Danio rerio adkb (Adenosine kinase)

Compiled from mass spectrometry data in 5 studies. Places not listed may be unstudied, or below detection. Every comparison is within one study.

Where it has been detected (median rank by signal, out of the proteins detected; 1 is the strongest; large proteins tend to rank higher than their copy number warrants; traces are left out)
• larva  #1400 of 6000 (1 study)
• larval trunk  #1300 of 5700 (1 study)
• liver  #1400 of 5200 (1 study)
• PAC2 cells  #2400 of 6400 (1 study)
• sperm  #2500 of 4700 (1 study)

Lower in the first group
• zebrafish PAC2 embryonic cell line cultured cells; day 14 (stationary phase) vs day 8 (exponential phase): 2.4x (n=4)
• zebrafish PAC2 embryonic cell line cultured cells; day 28 (late stationary phase) vs day 4 (early exponential phase): 3.2x (n=3)
• zebrafish PAC2 embryonic cell line cultured cells; day 18 (early stationary phase) vs day 7 (mid-exponential phase): 3.5x (n=3)